# Plasmodium falciparum PF3D7_0208800, ER membrane protein complex subunit 10

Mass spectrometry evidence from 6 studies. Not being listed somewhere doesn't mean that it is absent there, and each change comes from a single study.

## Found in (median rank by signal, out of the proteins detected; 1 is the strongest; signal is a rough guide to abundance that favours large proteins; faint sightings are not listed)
- cultured cells — no. 610 of 3800 (2 studies, 460 to 760)
- gametocytes — no. 680 of 4300 (1 study)
- stage V gametocytes — no. 860 of 2300 (1 study)
- cultured cells (Plasmodium falciparum with Homo sapiens) — no. 1000 of 2500 (1 study)
- asexual blood stage (Plasmodium falciparum with Homo sapiens) — no. 1600 of 5900 (1 study)

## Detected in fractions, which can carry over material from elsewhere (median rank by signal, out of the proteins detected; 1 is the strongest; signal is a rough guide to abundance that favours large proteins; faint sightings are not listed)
- gametocytes, 35-45% sucrose fraction — no. 440 of 1700 (1 study)